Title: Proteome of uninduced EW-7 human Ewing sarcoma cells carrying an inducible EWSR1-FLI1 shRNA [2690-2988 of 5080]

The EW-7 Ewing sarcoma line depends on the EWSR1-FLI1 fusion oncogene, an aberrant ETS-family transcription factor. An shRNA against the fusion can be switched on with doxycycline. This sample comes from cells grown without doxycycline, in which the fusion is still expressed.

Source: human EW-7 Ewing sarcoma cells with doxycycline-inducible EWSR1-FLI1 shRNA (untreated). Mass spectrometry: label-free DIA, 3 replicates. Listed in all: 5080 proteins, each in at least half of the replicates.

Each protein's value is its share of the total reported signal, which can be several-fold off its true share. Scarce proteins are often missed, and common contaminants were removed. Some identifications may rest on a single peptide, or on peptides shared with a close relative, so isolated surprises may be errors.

BCS1L: 30 ppm; NSMCE3: 30 ppm; PFDN2: 30 ppm; DNAJC10: 30 ppm; METTL13: 30 ppm; NTPCR: 30 ppm; ADISSP: 30 ppm; SYNGR2: 30 ppm; NPC2: 30 ppm; MGA: 30 ppm; NBN: 30 ppm; FRYL: 30 ppm; UBE4A: 30 ppm; PCID2: 30 ppm; ESCO1: 30 ppm; PHKA2: 30 ppm; RIC1: 30 ppm; COG7: 30 ppm; PHF14: 30 ppm; TOR4A: 30 ppm; PIK3CD: 30 ppm; ZBTB11: 30 ppm; MFF: 30 ppm; CAB39: 30 ppm; MON2: 30 ppm; UBA5: 30 ppm; SLC25A1: 30 ppm.
REXO2: 30 ppm; MANF: 30 ppm; CBFB: 30 ppm; TAB1: 30 ppm; PURB: 29 ppm; PRKAA1: 29 ppm; SPCS1: 29 ppm; GET4: 29 ppm; CAMK1D: 29 ppm; TNRC6B: 29 ppm; GID8: 29 ppm; CORO7: 29 ppm; MFN2: 29 ppm; CEP152: 29 ppm; TNPO3: 29 ppm; MTIF2: 29 ppm; TACSTD2: 29 ppm; RPP38: 29 ppm; MTMR6: 29 ppm; FIP1L1: 29 ppm; LONP2: 29 ppm; PYCR1: 29 ppm; GMPPA: 29 ppm; BUD31: 29 ppm; KIF4A: 29 ppm; ANKRD35: 29 ppm; HEBP1: 29 ppm.
LUZP1: 29 ppm; CARM1: 29 ppm; MLKL: 29 ppm; AP1S1: 29 ppm; FAM50A: 29 ppm; SEPTIN5: 29 ppm; TAF6: 29 ppm; POLD3: 29 ppm; CDS2: 29 ppm; PMM2: 29 ppm; MRPL17: 29 ppm; MTCH1: 29 ppm; DCXR: 29 ppm; STX8: 29 ppm; MRPL21: 29 ppm; MRPL22: 29 ppm; TBC1D5: 29 ppm; CHAF1B: 29 ppm; CDC123: 29 ppm; UPF2: 29 ppm; MAPK8IP3: 29 ppm; SLX9: 29 ppm; MPP1: 29 ppm; GHITM: 28 ppm; PUS1: 28 ppm; NAPG: 28 ppm; WRNIP1: 28 ppm.
POLR1C: 28 ppm; TRIM56: 28 ppm; NDUFB8: 28 ppm; MT-ATP6: 28 ppm; TLN2: 28 ppm; DOCK1: 28 ppm; NUBP2: 28 ppm; ATP5IF1: 28 ppm; MACROD1: 28 ppm; AKAP8L: 28 ppm; MRPS35: 28 ppm; VMP1: 28 ppm; IWS1: 28 ppm; RAB43: 28 ppm; ERGIC3: 28 ppm; ATRX: 28 ppm; ASAH1: 28 ppm; SHOC2: 28 ppm; GOLPH3: 28 ppm; SIGMAR1: 28 ppm; NSD2: 28 ppm; C8orf82: 28 ppm; PPOX: 28 ppm; AARSD1: 28 ppm; APP: 28 ppm; SAFB2: 28 ppm; NKRF: 28 ppm.
POLE3: 28 ppm; EXOSC5: 28 ppm; PCIF1: 28 ppm; HARS2: 28 ppm; AASS: 28 ppm; BPNT2: 28 ppm; ZNF512B: 28 ppm; MVP: 28 ppm; FAM98A: 28 ppm; BPI: 27 ppm; CSNK2A1: 27 ppm; SRPRA: 27 ppm; NGDN: 27 ppm; ARL6IP1: 27 ppm; AFG2B: 27 ppm; DPYSL4: 27 ppm; FUNDC2: 27 ppm; PPM1A: 27 ppm; SUFU: 27 ppm; LAMA2: 27 ppm; ANAPC4: 27 ppm; NCK1: 27 ppm; PEPD: 27 ppm; CIT: 27 ppm; ESYT2: 27 ppm; GPKOW: 27 ppm; GGA2: 27 ppm.
TMA16: 27 ppm; LAMP2: 27 ppm; CISD1: 27 ppm; SRP9: 27 ppm; LAMB2: 27 ppm; UAP1L1: 27 ppm; ANKS1A: 27 ppm; TMED7: 27 ppm; FBN2: 27 ppm; LSM12: 27 ppm; SARM1: 27 ppm; KLC2: 27 ppm; RALGPS2: 27 ppm; ST13: 27 ppm; MRPL12: 27 ppm; ZFYVE1: 27 ppm; ATP6AP2: 27 ppm; DUOX1: 27 ppm; SCN7A: 27 ppm; TOM1: 27 ppm; SPAG7: 27 ppm; DHCR7: 27 ppm; RING1: 27 ppm; PCK2: 27 ppm; LIG3: 26 ppm; PIBF1: 26 ppm; TUBB2B: 26 ppm.
PECAM1: 26 ppm; SNX12: 26 ppm; RTCA: 26 ppm; ATG9A: 26 ppm; NFX1: 26 ppm; CNOT9: 26 ppm; COTL1: 26 ppm; GCFC2: 26 ppm; CHPF: 26 ppm; TMEM70: 26 ppm; TMEM97: 26 ppm; UTP14A: 26 ppm; GSK3A: 26 ppm; STUB1: 26 ppm; DES: 26 ppm; C11orf98: 26 ppm; CARMIL1: 26 ppm; MRPS16: 26 ppm; VIL1: 26 ppm; AAR2: 26 ppm; LCMT1: 26 ppm; SLC4A2: 26 ppm; EXOSC4: 26 ppm; NDUFA7: 26 ppm; QNG1: 26 ppm; ACOT9: 26 ppm; CIAO1: 26 ppm.
CDC34: 26 ppm; TRIM26: 26 ppm; IDH3G: 26 ppm; GNB4: 26 ppm; SLC12A7: 26 ppm; SERPINA5: 26 ppm; GMFB: 26 ppm; UBR7: 26 ppm; LAMTOR1: 26 ppm; OXNAD1: 26 ppm; HOMER3: 26 ppm; ASMTL: 25 ppm; RPS6KA1: 25 ppm; NUDT2: 25 ppm; CTSL: 25 ppm; NEDD1: 25 ppm; TOMM5: 25 ppm; CEP250: 25 ppm; TMED4: 25 ppm; OTULIN: 25 ppm; KIF14: 25 ppm; HSDL1: 25 ppm; AARS2: 25 ppm; SETD7: 25 ppm; FASTKD2: 25 ppm; RAB3D: 25 ppm; ECD: 25 ppm.
NUP210: 25 ppm; GRK2: 25 ppm; EIF2B2: 25 ppm; HPCAL1: 25 ppm; CTPS2: 25 ppm; ECSIT: 25 ppm; PEX11B: 25 ppm; ARSB: 25 ppm; CNNM4: 25 ppm; UBE2R2: 25 ppm; ARFGEF1: 25 ppm; CFL2: 25 ppm; RABGAP1L: 25 ppm; MRPL28: 25 ppm; WDR74: 25 ppm; MYL1: 25 ppm; DOCK7: 25 ppm; YTHDF1: 25 ppm; SLC2A1: 25 ppm; RAB11FIP1: 25 ppm; SLC1A4: 25 ppm; PRKAR2B: 25 ppm; PRKRA: 25 ppm; MRPS11: 25 ppm; TACC3: 25 ppm; CENPF: 25 ppm; PAIP2: 25 ppm.
SOAT1: 25 ppm; ZNF428: 25 ppm; MAP2K4: 25 ppm; GIPC1: 25 ppm; XRCC1: 25 ppm; CARHSP1: 25 ppm; METTL16: 25 ppm; ITPR3: 24 ppm; ZCCHC3: 24 ppm; TP53BP2: 24 ppm; DIS3L2: 24 ppm; CTDSPL2: 24 ppm; MYO1D: 24 ppm; NEFH: 24 ppm; NBAS: 24 ppm; STAM: 24 ppm; EMC4: 24 ppm; DBT: 24 ppm; ITSN1: 24 ppm; TSPAN8: 24 ppm; CRYZL1: 24 ppm; PEX1: 24 ppm; ARMC6: 24 ppm; SH3D19: 24 ppm; YTHDC2: 24 ppm; SH3GLB2: 24 ppm; GTSE1: 24 ppm.
RPS6KB1: 24 ppm; IFT88: 24 ppm; DERL2: 24 ppm; XPNPEP3: 24 ppm; PSME4: 24 ppm; EZH2: 24 ppm; MLF2: 24 ppm; ACAP2: 24 ppm; SMPDL3B: 24 ppm; PRKCI: 24 ppm; AGA: 24 ppm; GPAA1: 24 ppm; UBE2T: 24 ppm; CLTCL1: 24 ppm; ARIH1: 24 ppm; HOOK1: 24 ppm; SLC25A10: 24 ppm; TAPT1: 24 ppm; RBBP6: 24 ppm; SCP2: 24 ppm; RAB11B: 24 ppm; BAG2: 24 ppm; SNRPC: 24 ppm; EXOC2: 24 ppm; DDX28: 24 ppm; NUP188: 24 ppm; UBE3C: 24 ppm.
SNF8: 24 ppm; ICAM1: 24 ppm.